== Tia1 TIA1 cytotoxic granule-associated RNA binding protein, Rattus norvegicus [A0A8I6AKZ8] ==

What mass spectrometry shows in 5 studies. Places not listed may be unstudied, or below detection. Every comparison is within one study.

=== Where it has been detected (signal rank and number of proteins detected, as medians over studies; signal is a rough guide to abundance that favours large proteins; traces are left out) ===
* PC12 cells  rank 1800 of 3700 (2 studies, 1300 to 2200)
* thymus  rank 2600 of 3800 (1 study)
* NR8383 cells  rank 4200 of 6000 (1 study)
* INS-1E cells  rank 6500 of 10000 (1 study)

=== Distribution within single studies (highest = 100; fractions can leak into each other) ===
* fractions of INS-1E cells: nucleus 100, whole 25, membranes 17, cytoplasm 14

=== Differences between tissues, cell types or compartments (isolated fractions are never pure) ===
* nucleus vs total lysate — Rattus norvegicus INS-1E cells — 3.7× higher (n=3)